**Danio rerio si:dkey-17o15.2, Si:dkey-17o15.2 [A0A8M9PK10]**

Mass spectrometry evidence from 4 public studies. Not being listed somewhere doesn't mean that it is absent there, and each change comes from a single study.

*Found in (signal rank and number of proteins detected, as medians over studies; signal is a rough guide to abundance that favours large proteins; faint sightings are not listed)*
- embryo; no. 2100 of 7700 (1 study)
- larval trunk; no. 1800 of 5700 (1 study)
- PAC2 cells; no. 2000 of 6400 (1 study)
- liver; no. 3000 of 5200 (1 study)